# PPIL4, Peptidyl-prolyl cis-trans isomerase in Sus scrofa

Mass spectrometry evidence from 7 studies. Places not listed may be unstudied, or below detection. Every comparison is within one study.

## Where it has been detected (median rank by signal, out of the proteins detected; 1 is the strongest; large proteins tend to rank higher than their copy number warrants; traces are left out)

- endometrium	#1600 of 5100 (1 study)
- peripheral blood mononuclear cells	#1600 of 2800 (1 study)
- pancreatic ductal organoids	#3100 of 8300 (1 study)
- granulosa cells	#2700 of 4300 (1 study)
- pancreas	#3600 of 6500 (2 studies, 3500 to 3700)
- lung	#3700 of 6100 (1 study)